# Rattus norvegicus A6IS32 (NADH dehydrogenase [ubiquinone] iron-sulfur protein 5)

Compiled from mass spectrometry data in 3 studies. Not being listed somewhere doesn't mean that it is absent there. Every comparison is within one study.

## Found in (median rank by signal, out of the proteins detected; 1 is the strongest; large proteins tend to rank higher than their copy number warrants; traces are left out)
* visual cortex | #680 of 1900 (1 study)
* cardiomyocyte-neuron co-culture | #1200 of 2500 (1 study)

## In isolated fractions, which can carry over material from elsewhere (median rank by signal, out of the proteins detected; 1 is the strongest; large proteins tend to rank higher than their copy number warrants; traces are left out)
* heart, mitochondria | #200 of 790 (1 study)